**Arabidopsis thaliana Photosystem I reaction center subunit II-2, chloroplastic (PSAD2)**

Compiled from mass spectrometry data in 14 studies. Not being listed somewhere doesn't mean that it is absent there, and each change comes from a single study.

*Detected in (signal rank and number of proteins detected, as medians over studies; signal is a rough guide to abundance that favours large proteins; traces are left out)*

• seedling (Arabidopsis thaliana with Actinacidiphila cocklensis) [no. 49 of 2400 (1 study)]
• rosette [no. 49 of 2300 (2 studies, 31 to 67)]
• seedling (Arabidopsis thaliana with Actinacidiphila bryophytorum) [no. 53 of 2400 (1 study)]
• shoot [no. 93 of 4100 (4 studies, 24 to 650)]
• embryo [no. 600 of 1900 (1 study)]
• root [no. 1200 of 5700 (2 studies, 820 to 1500)]
• whole plant [no. 1600 of 7300 (2 studies, 670 to 2500)]

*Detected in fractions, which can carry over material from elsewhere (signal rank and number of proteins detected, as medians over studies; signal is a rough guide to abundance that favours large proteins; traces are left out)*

• chloroplasts [no. 58 of 2000 (2 studies, 28 to 89)]
• leaf, soluble fraction [no. 180 of 790 (1 study)]
• leaf, thylakoid membranes [no. 220 of 1100 (1 study)]

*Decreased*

• proUBQ10::sfGFP-MfnG (OMY-producing) vs wild type [shoots of 14-day-old Arabidopsis thaliana seedlings grown on MS Gelzan plates]: 2.3x (n=3)